## Homo sapiens E3 ubiquitin-protein ligase CBL-B (CBLB) [Q13191]

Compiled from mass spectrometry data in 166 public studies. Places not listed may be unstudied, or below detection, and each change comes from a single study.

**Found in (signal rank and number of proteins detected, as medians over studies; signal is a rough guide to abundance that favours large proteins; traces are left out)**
COR-L24 cells	#360 of 8500 (1 study)
K029A cells	#1000 of 6600 (1 study)
medulloblastoma	#1100 of 7200 (1 study)
blood neutrophils	#1300 of 4000 (3 studies, 620 to 2000)
HMy2.C1R cells	#2300 of 7700 (1 study)
cancer cell lines	#2200 of 7300 (1 study)
BT-549 cells	#2300 of 7500 (1 study)
temporal artery	#1800 of 4200 (1 study)
umbilical vein endothelial cells	#2300 of 6500 (1 study)
hESC-derived organoids	#2400 of 7200 (1 study)
MelJuSo cells	#2400 of 6700 (1 study)
synovial fibroblasts	#2300 of 6000 (1 study)
osteoblasts	#2500 of 7100 (1 study)
prostate	#1600 of 2500 (1 study)
cardiac endothelial cells	#3000 of 8400 (1 study)
SU.86.86 cells	#3000 of 7900 (1 study)
bone marrow mesenchymal stromal cells	#2600 of 5800 (1 study)
IGROV1 cells	#2400 of 5200 (1 study)
iPSC-derived neurons	#3100 of 8200 (2 studies, 2000 to 4200)
aortic endothelial cells	#3200 of 8600 (1 study)
Hs 578T cells	#2600 of 5500 (1 study)
iPSC-derived neuronal cells	#3100 of 7600 (1 study)
T cells	#2400 of 4400 (3 studies, 1100 to 3700)
blood outgrowth endothelial cells	#3300 of 8300 (1 study)
soleus muscle	#2700 of 5800 (1 study)
liver endothelial cells	#3300 of 8400 (1 study)
lung endothelial cells	#3300 of 8500 (1 study)
kidney endothelial cells	#3400 of 8500 (1 study)
RKO cells	#3100 of 7000 (5 studies, 2100 to 4200)
brain endothelial cells	#3500 of 8500 (1 study)
THP-1 macrophages	#3000 of 6300 (2 studies, 2800 to 3200)
THP-1 macrophages (Homo sapiens with Vaccinia virus)	#3200 of 7200 (1 study)
endothelial colony forming cells	#3500 of 8300 (1 study)
JJN-3 cells	#3500 of 8400 (1 study)
occipital artery	#2500 of 4200 (1 study)
iPSC-derived macrophages	#2400 of 3700 (1 study)
pluripotent stem cell-derived neurons	#2500 of 4100 (1 study)
IMR-90 cells	#3500 of 7500 (1 study)
HUVEC	#3800 of 8900 (2 studies, 3200 to 4400)
D283 Med cells	#4000 of 9600 (1 study)
TT cells	#3700 of 8100 (1 study)
LP-1 cells	#3700 of 8100 (1 study)
MDA-MB-468 cells	#4300 of 11000 (1 study)
cultured adipocytes	#3200 of 6000 (1 study)
cholangiocytes	#3600 of 7500 (1 study)
OPM-2 cells	#3800 of 8100 (1 study)
prostate cancer cells	#3900 of 8400 (2 studies, 3500 to 4400)
LGG275 astrocytoma cells	#3200 of 5300 (1 study)
mesenchymal stem cells	#3500 of 6300 (1 study)
cultured cancer cells	#4000 of 8300 (1 study)
induced neurons	#3900 of 7600 (3 studies, 1400 to 6200)
HT-29 cells	#3900 of 7500 (1 study)
Jurkat cells	#4000 of 8000 (2 studies, 2700 to 5300)
HFFF-TERT fibroblasts (Homo sapiens with Human betaherpesvirus 5)	#3900 of 7800 (1 study)
mesangial cells	#3700 of 6800 (1 study)
peripheral blood mononuclear cells	#3400 of 5500 (2 studies, 3100 to 3800)
OCI-Ly1 cells	#4100 of 7900 (1 study)
NCI-H929 cells	#4300 of 8500 (1 study)
iPSC-derived cardiomyocytes	#4400 of 8800 (2 studies, 4000 to 4800)
MM.1S cells	#3700 of 6200 (2 studies, 3400 to 4000)
A2780 cells	#3800 of 6300 (2 studies, 2500 to 5000)
MDA-MB-231 cells	#4600 of 9400 (1 study)
monocyte-derived macrophages	#3800 of 6300 (2 studies, 3600 to 4000)
NIH:OVCAR-3 cells	#3300 of 4900 (1 study)
choroid plexus organoids	#3800 of 6300 (1 study)
HFFF-TERT fibroblasts (Homo sapiens with human cytomegalovirus)	#4100 of 7300 (1 study)
Ishikawa cells	#4000 of 6800 (1 study)
renal proximal tubular epithelial cells	#3900 of 6400 (1 study)
BE(2)-C cells	#4200 of 7400 (1 study)
PC-3 cells	#4300 of 7600 (3 studies, 4000 to 4600)
bone marrow mesenchymal stem cells	#4200 of 7100 (1 study)
Mast97 cells	#4700 of 8700 (1 study)
QBI-293 cells	#4200 of 7000 (1 study)
RC-K8 cells	#4500 of 7800 (1 study)
MAST109 cells	#4800 of 8700 (1 study)
renal proximal tubular epithelial cells (Homo sapiens with BK polyomavirus)	#4100 of 6400 (1 study)
valve interstitial cells	#4500 of 7600 (1 study)
WM239A cells	#4400 of 7200 (1 study)
HEK293 cells	#4700 of 8000 (8 studies, middle half 3800 to 5600)
blastocyst	#4000 of 5800 (1 study)
KCNR cells	#4900 of 8700 (1 study)
ovarian tumor	#5000 of 8900 (1 study)
foreskin fibroblasts	#5100 of 9000 (1 study)
SK-N-BE(2) cells	#4500 of 6800 (2 studies, 3800 to 5200)
U2OS cells	#5100 of 8700 (3 studies, 4300 to 6000)
A549 cells	#4900 of 8200 (3 studies, 4300 to 6500)
CD8+ CAR-T cells	#4400 of 6400 (1 study)
colorectal tumor	#5500 of 10000 (1 study)
HEK293T cells	#5000 of 8500 (5 studies, 2100 to 6900)
HAP1 cells	#4600 of 7100 (1 study)
lentoid bodies	#5100 of 8700 (1 study)
SH-SY5Y cells	#5300 of 9400 (5 studies, 3500 to 5900)
Huh7 cells	#5600 of 10000 (2 studies, 5400 to 5900)
1321N1 cells	#5800 of 11000 (1 study)
placenta barrier model	#4700 of 7000 (1 study)
embryonic stem cells	#5400 of 9300 (2 studies, 5000 to 5900)
SK-MEL-28 cells	#5900 of 11000 (1 study)
fibroblasts (Homo sapiens with human cytomegalovirus)	#4600 of 6600 (1 study)
colon organoids	#4900 of 7500 (1 study)
K562 cells	#5200 of 7900 (2 studies)
giant cell tumor of bone cells	#4900 of 7000 (1 study)
osteosarcoma cells	#4900 of 7100 (1 study)
T-REx-293 cells	#5600 of 8900 (1 study)
induced pluripotent stem cells	#5300 of 8100 (3 studies, 4100 to 5500)
LS180 cells	#6200 of 11000 (1 study)
HMC3 cells	#5400 of 8200 (1 study)
embryoid bodies	#5900 of 9500 (1 study)
iPSC-derived neural cells	#5500 of 8300 (1 study)
kidney tubular epithelial cells	#5800 of 9200 (1 study)
lymphoma cell lines	#5900 of 9100 (1 study)
NCI-H660 cells	#6100 of 9500 (1 study)
trophectoderm-like cells	#6000 of 8600 (1 study)

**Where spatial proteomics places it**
cytosol	NCI-H2009 cells, iNeurons

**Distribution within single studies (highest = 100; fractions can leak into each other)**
HCC70 cells 100, HCC1954 cells 66, MCF7 cells 63, HCC1569 cells 47, down to SK-BR-3 cells 28
MDA-MB-157 cells 100, HCC1419 cells 76, BT-20 cells 66, CAL-51 cells 64, down to T47D cells 48
SUM185PE cells 100, MDA-MB-231 cells 85, BT-549 cells 58, MDA-MB-453 cells 56, down to HCC1937 cells 40
RKO cells 100, induced pluripotent stem cells 54, HT-29 cells 34
embryoid bodies 100, foreskin fibroblasts 46, embryonic stem cells 43
SH-4 cells 100, G-361 cells 24, A375 cells 16, SK-MEL-3 cells 14, down to SK-MEL-1 cells 13
MHH-CALL-2 cells 100, LC4-1 cells 95, NALM-16 cells 82, TALL-104 cells 76, down to SEM cells 25
COR-L24 cells 100, SU.86.86 cells 7, TT cells 4
RKO cells 100, HepG2 cells 5, GAMG cells 5, MCF7 cells 2, down to A549 cells 1

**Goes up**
human A375 melanoma cells | vemurafenib (24 h) vs untreated | 1.7-fold (n=3)
human A431 epidermoid carcinoma cells | gefitinib (48 h) vs untreated, both with control siRNA | 1.3-fold (n=3)
human neural stem cells differentiated in culture for 14 days vs human neural stem cells in culture | 14 days of differentiation (PBS) vs undifferentiated | 1.5-fold (n=3)
embryoid bodies differentiated from human HS980 embryonic stem cells vs human HS980 embryonic stem cells | embryoid body differentiation vs undifferentiated stem cells | 2.2-fold (n=3)
human Flp-In T-REx HEK293 cells inducibly expressing V5-FLAG-tagged GCase or empty vector | E326K GCase overexpression vs empty vector | 1.5-fold (n=2)
human Flp-In T-REx HEK293 cells inducibly expressing V5-FLAG-tagged GCase or empty vector | L444P GCase overexpression vs empty vector | 1.5-fold (n=2)
CD34-positive hematopoietic stem cells from mobilized peripheral blood of healthy donors, expanded in vitro | 14 days on 3D PDMS scaffolds vs day 0 | 1.7-fold (n=4)
human HL-60 acute myeloid leukemia cells | venetoclax-azacitidine resistant subline vs parental | 1.5-fold (n=4)
H9 human embryonic stem cells differentiating into induced neurons by NGN2 induction | day 10 vs day 0 of neuronal differentiation | 1.4-fold (n=2)
H9 human embryonic stem cells differentiating into induced neurons by NGN2 induction | day 12 vs day 0 of neuronal differentiation | 1.4-fold (n=2)
human iPSC-derived cells carrying doxycycline-inducible NGN2, cultured feeder-free | day 7 of neuronal induction vs undifferentiated iPSCs | 9.2-fold (n=3)
human iPSC-derived cells carrying doxycycline-inducible NGN2, cultured feeder-free | day 14 of neuronal induction vs undifferentiated iPSCs | 4.4-fold (n=3)
human KOLF2.1J iPSCs differentiated into neurons in culture | day 3 of neuronal differentiation vs undifferentiated iPSCs | 2.7-fold (n=5)
human KOLF2.1J iPSCs differentiated into neurons in culture | day 7 of neuronal differentiation vs undifferentiated iPSCs | 3.1-fold (n=5)
human KOLF2.1J iPSCs differentiated into neurons in culture | day 10 of neuronal differentiation vs undifferentiated iPSCs | 2.9-fold (n=5)
human KOLF2.1J iPSCs differentiated into neurons in culture | day 14 of neuronal differentiation vs undifferentiated iPSCs | 2-fold (n=5)
human K562 chronic myeloid leukemia cells and their imatinib-resistant derivative ImR | imatinib-resistant ImR vs parental K562, both drug-free | 1.6-fold (n=4)
human KASUMI-2 acute lymphoblastic leukemia cells | triciribine (24 h) vs DMSO (24 h) | 1.5-fold (n=4)
formalin-fixed paraffin-embedded liver tissue from patients with hepatocellular carcinoma | lymphocyte-rich hepatocellular carcinoma vs adjacent normal tissue | 2-fold (n=13)
human LNCaP cells | compound T (48 h) vs DMSO | 1.8-fold (n=3)
human LX2 hepatic stellate cells | A-83-01 vs no inhibitor, both with TGFb | 1.7-fold (n=3)
human MDA-MB-231 breast cancer cells | palbociclib (7 days) vs DMSO, in serum-containing medium | 1.8-fold (n=2)
human MDA-MB-231 breast cancer cells | palbociclib (7 days) vs DMSO, serum-free medium for the last 24 h | 1.6-fold (n=3)
human NCI-H1944 lung adenocarcinoma cells | IFN-γ (48 h) vs no IFN-γ, both with negative control siRNA | 1.5-fold (n=3)
human NCI-H1944 lung adenocarcinoma cells | IFN-γ (48 h) vs no IFN-γ, both with PTP4A1 siRNA | 1.4-fold (n=3)
human PANC-1 pancreatic cancer cells | RMC-7977 (168 h) vs DMSO | 1.5-fold (n=3)
human PC3 cells | compound T (48 h) vs DMSO | 1.9-fold (n=3)
human ReNcell neural stem cells differentiated into neurons | day 8 vs day 0 of neuronal induction, 2D culture | 1.9-fold (n=2)
human ReNcell neural stem cells differentiated into neurons | day 18 vs day 0 of neuronal induction, 2D culture | 1.8-fold (n=2)
in vitro differentiated human SGBS adipocytes | 10 µM TBBPA vs DMSO (4 days) | 1.5-fold (n=4)
in vitro differentiated human SGBS adipocytes | 10 µM TBBPA vs DMSO (8 days) | 2.9-fold (n=4)
in vitro differentiated human SGBS adipocytes | 10 µM TCBPA vs DMSO (8 days) | 1.7-fold (n=4)
human SH-SY5Y neuroblastoma cells | differentiated vs undifferentiated, wild type | 1.9-fold (n=3)
human SH-SY5Y neuroblastoma cells | differentiation for 10 days vs undifferentiated, wild type | 1.9-fold (n=3)

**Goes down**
human ASC/TERT1 adipose-derived mesenchymal stem cells carrying an empty vector | osteogenic induction for 14 days vs growth medium (day 0), mock control cells | 1.9-fold (n=3)
human ASC/TERT1 adipose-derived mesenchymal stem cells carrying a control shRNA vector | osteogenic induction for 14 days vs growth medium (day 0), control shRNA cells | 1.7-fold (n=3)
primary B cells isolated from human peripheral blood and cultured | EBV infection (7 days) vs uninfected | 1.3-fold (n=3)
cultured human cells | FBL knockdown vs scrambled control, 96 h | 1.4-fold (n=3)
human HEK293T cells | MG132 vs DMSO in cysteine-free medium | 1.6-fold (n=4)
human iPSC-derived cardiomyocytes | day 60 vs day 5 of maturation, wild type | quantified only in WT day 5 (n=3)
human iPSC-derived cardiomyocytes | day 60 vs day 5 of maturation, cTnC D65A mutant | quantified only in D65A day 5 (n=3)
human K029A melanoma cells | chronic BRAF-inhibitor resistant vs parental, both DMSO-treated | 4-fold (n=3)
human KGN granulosa tumor cells | PUM2 siRNA vs non-targeting siRNA | 1.6-fold (n=3)
immortalized human KM155C25 skeletal muscle satellite cells | differentiation day 4 (96 h) vs proliferating myoblasts (day -1) | 1.3-fold (n=3)
human MCF7 breast cancer cells | tamoxifen-resistant (TAMR) cells with 4-hydroxytamoxifen vs parental cells in normal medium | 1.6-fold (n=3)
extracellular vesicles secreted by human MOLM-14 acute myeloid leukemia cells | 100 nM crenolanib vs DMSO control | 2.4-fold (n=3)
extracellular vesicles secreted by human MOLM-14 acute myeloid leukemia cells | 10 nM crenolanib plus 50 nM HPI-1 vs DMSO control | 1.8-fold (n=3)
human RWPE-1 benign prostate epithelial cells | KSFM vs MEM culture medium in RWPE-1 cells | 1.5-fold (n=3)
human SUM159 breast cancer cells | MZ1-resistant vs parental | quantified only in parental (n=4)
undifferentiated human THP-1 monocytic cells | 20 nm ammonium gold nanoparticles (15 µg/mL, 24 h) vs untreated | 1.8-fold (n=3)
PMA-differentiated human THP-1 macrophages | MVA infection (12 h) vs mock-infected (12 h) | 1.4-fold (n=2)
PMA-differentiated human THP-1 macrophages | MVA infection with cytosine arabinoside (12 h) vs mock-infected (12 h) | 1.3-fold (n=2)
trophoblast organoids derived from human trophoblast stem cells | BAP1 overexpression vs control | 1.7-fold (n=3)

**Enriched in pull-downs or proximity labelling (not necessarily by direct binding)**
Strep-HA-tag pull-downs from doxycycline-induced human HEK293 Flp-In T-REx cells | C-terminally tagged UBASH3B pull-down vs GFP control pull-down | quantified only in UBASH3B C-tag (n=3)
Strep-HA-tag pull-downs from doxycycline-induced human HEK293 Flp-In T-REx cells | N-terminally tagged UBASH3B pull-down vs GFP control pull-down | quantified only in UBASH3B N-tag (n=3)
streptavidin pull-downs from human HEK293 T-REx cells expressing BirA*-FLAG fusions, induced with tetracycline and treated with biotin | EPHA2-BirA*-FLAG BioID vs YFP-BirA*-FLAG control | quantified only in EPHA2 BioID (n=3)
anti-menin immunoprecipitation from human Hs 578T cells | anti-menin IP vs beads without antibody | 28-fold (n=3)

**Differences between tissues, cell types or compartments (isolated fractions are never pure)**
Homo sapiens CD4+ T cells | nucleus vs cytosol, resting cells | 3.1-fold lower (n=3)
Homo sapiens CD4+ T cells | membrane/organelle fraction vs cytosol, resting cells | 1.8-fold lower (n=3)
cortical brain tissue of healthy adult humans | isolated cerebral vessels vs bulk cortical tissue | 2.8-fold lower (n=4)
conditioned medium of human DiFi colorectal cancer cells grown in a 3D hollow-fiber bioreactor | heavy EVs vs small EVs | quantified only in Small EVs (n=4)
conditioned medium of human DiFi colorectal cancer cells grown in a 3D hollow-fiber bioreactor | non-vesicular fraction vs small EVs | quantified only in Small EVs (n=4)
extracellular vesicles from conditioned medium of human Jurkat cells | 100,000 g pellet vs 10,000 g pellet | 4.2-fold higher (n=3)
Homo sapiens | KURAMOCHI vs OVSAHO cells | 2.3-fold lower (n=6)
Homo sapiens | KURAMOCHI vs NIHOVCAR3 cells | 2.4-fold lower (n=6)
human neural stem cells | nucleus vs whole cell input | 2.4-fold lower (n=4)
human neural stem cells | nucleus vs cytosol | 2.4-fold lower (n=4)
Homo sapiens | RKO cells vs iPSCs | 1.9-fold higher (n=3)

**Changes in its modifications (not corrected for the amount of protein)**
S476 phosphorylation (Q13191): human BL-2 Burkitt lymphoma cells | 30 min anti-IgM stimulation vs unstimulated, both with DMSO solvent | 1.4-fold lower (n=2)
S476 phosphorylation (Q13191): human RPE1 epithelial cells | DYRK1B-SFB overexpression (doxycycline, 36 h) vs DYRK1B control line | 1.5-fold lower (n=2)
S480 phosphorylation (Q13191): human ML-1 cells | 10% serum (10 min) vs untreated | 48-fold higher (n=4)
S480 phosphorylation (Q13191): human OVCAR5 ovarian cancer cells | cisplatin for 24 h vs untreated, V5 control cells | 2.7-fold higher (n=4)
S480 phosphorylation (Q13191): human OVCAR5 ovarian cancer cells | cisplatin for 24 h vs untreated, V5-CT45 cells | 1.7-fold higher (n=4)
S480 phosphorylation (Q13191): human RPE1 epithelial cells | DYRK1B-SFB overexpression (doxycycline, 36 h) vs DYRK1B control line | 1.5-fold lower (n=2)
S480 phosphorylation (B5MC15): human RPE-1 retinal pigment epithelial cells | kinase-dead DYRK1A(K188R)-SFB vs wild-type DYRK1A-SFB overexpression | 1.4-fold lower (n=4)
S480 phosphorylation (Q13191): orthotopic xenograft tumours of human HPAF-II pancreatic cancer cells in NSG mice | ETC-159 (56 h) vs vehicle | 2.3-fold higher (n=5)
S483 phosphorylation (Q13191): human BL-2 Burkitt lymphoma cells | 30 min anti-IgM stimulation vs unstimulated, both with DMSO solvent | 1.4-fold lower (n=2)
S484 phosphorylation (Q13191): human ML-1 cells | 10% serum (10 min) vs untreated | 5.9-fold higher (n=4)
S484 phosphorylation (Q13191): human OVCAR5 ovarian cancer cells | cisplatin for 24 h vs untreated, V5 control cells | 3.4-fold higher (n=4)
S484 phosphorylation (Q13191): human OVCAR5 ovarian cancer cells | cisplatin for 24 h vs untreated, V5-CT45 cells | 2.6-fold higher (n=4)
S484 phosphorylation (Q13191): human RPE1 epithelial cells | DYRK1B-SFB overexpression (doxycycline, 36 h) vs DYRK1B control line | 1.5-fold lower (n=2)
S484 phosphorylation (B5MC15): human RPE-1 retinal pigment epithelial cells | kinase-dead DYRK1A(K188R)-SFB vs wild-type DYRK1A-SFB overexpression | 1.5-fold lower (n=4)
S521 phosphorylation (Q13191): human retinal pigment epithelial cells | USP7 inhibitor (4 h) vs untreated | 1.3-fold higher (n=2)
S529 phosphorylation (Q13191): human OVCAR5 ovarian cancer cells | cisplatin for 24 h vs untreated, V5 control cells | quantified only in V5 untreated (n=4)
S614 phosphorylation (Q13191): human cardiac myocytes (HCM) in culture | 10% serum (10 min) vs untreated | 2.8-fold lower (n=4)
S614 phosphorylation (Q13191): human pluripotent stem cells differentiating into cerebral organoids | 4 days vs 0 min of differentiation | 1.9-fold lower (n=4)
S614 phosphorylation (Q13191): human pluripotent stem cells differentiating into cerebral organoids | 8 days vs 0 min of differentiation | 1.7-fold lower (n=4)
S672 phosphorylation (Q13191): human cardiac myocytes (HCM) in culture | 10% serum (10 min) vs untreated | 2.2-fold lower (n=4)
S693 phosphorylation (Q13191): human BL-2 Burkitt lymphoma cells | 30 min anti-IgM stimulation vs unstimulated, both with DMSO solvent | 3.8-fold higher (n=2)
S700 phosphorylation (H0Y3L9): human skin-derived mast cells cultured from skin | SCF (8 min) vs untreated | 1.9-fold higher (n=3)
S700 phosphorylation (H0Y3L9): human skin-derived mast cells cultured from foreskin tissue | SCF (8 min) vs untreated | 1.9-fold higher (n=3)
S886 phosphorylation (Q13191): human ML-1 cells | 10% serum (10 min) vs untreated | 2.2-fold higher (n=4)
S886 phosphorylation (Q13191): human SU-DHL-4 cells | additional 10% serum (10 min) vs untreated | 2-fold higher (n=4)
S977 phosphorylation (Q13191): human BL-2 Burkitt lymphoma cells | 30 min anti-IgM stimulation vs unstimulated, both with DMSO solvent | 1.7-fold higher (n=2)
S977 phosphorylation (Q13191): human BT-474 cells | 10% serum (10 min) vs untreated | 7.7-fold higher (n=4)
S977 phosphorylation (Q13191): human cardiac myocytes (HCM) in culture | 10% serum (10 min) vs untreated | 3.6-fold higher (n=4)
S977 phosphorylation (Q13191): human HaCaT cells | 10% serum (10 min) vs untreated | 5.7-fold higher (n=4)
S977 phosphorylation (Q13191): human ML-1 cells | 10% serum (10 min) vs untreated | 10-fold higher (n=4)
S977 phosphorylation (Q13191): human WM239a melanoma cells stably expressing BRAF V600E | trametinib (1 µM, 2 h) vs DMSO | 5.8-fold lower (n=4)
S977 phosphorylation (Q13191): human WM239a melanoma cells stably transfected with empty vector | 100 nM trametinib (2 h) vs DMSO | 3.8-fold lower (n=4)
T479 phosphorylation (Q13191): human RPE1 epithelial cells | DYRK1B-SFB overexpression (doxycycline, 36 h) vs DYRK1B control line | 1.7-fold lower (n=2)
T678 phosphorylation (Q13191): human BL-2 Burkitt lymphoma cells | 30 min anti-IgM stimulation vs unstimulated, both with DMSO solvent | 2.6-fold higher (n=2)
Y665 tyrosine phosphorylation (Q13191): human HBL1 B-cell lymphoma cells | CSK inhibitor (120 min) vs DMSO | 4.6-fold lower (n=3)
Y763 phosphorylation (Q13191): human BL-2 Burkitt lymphoma cells | 30 min anti-IgM stimulation vs unstimulated, both with DMSO solvent | 2.5-fold higher (n=2)
Y763 phosphorylation (Q13191): human HepG2 cells | 10% serum (10 min) vs untreated | 5.9-fold higher (n=4)
Y763 phosphorylation (Q13191): human K562 chronic myeloid leukemia cells and their imatinib-resistant derivative ImR | imatinib-resistant ImR vs parental K562, both drug-free | 2.8-fold higher (n=4)
Y763 phosphorylation (Q13191): human K562 chronic myeloid leukemia cells and their imatinib-resistant derivative ImR | imatinib vs untreated in K562 | 4.7-fold lower (n=4)
Y763 phosphorylation (Q13191): human ML-1 cells | 10% serum (10 min) vs untreated | 6.6-fold higher (n=4)
Y889 tyrosine phosphorylation (Q13191): human HBL1 B-cell lymphoma cells | CSK inhibitor (120 min) vs DMSO | 3.5-fold lower (n=3)
Y889 tyrosine phosphorylation (Q13191): human TMD8 B-cell lymphoma cells expressing analog-sensitive CSK-T266G | 3-IB-PP1 (15 min) vs DMSO | 4.6-fold higher (n=2)
Y889 tyrosine phosphorylation (Q13191): human TMD8 B-cell lymphoma cells expressing analog-sensitive CSK-T266G | 3-IB-PP1 (120 min) vs DMSO | 1.6-fold lower (n=2)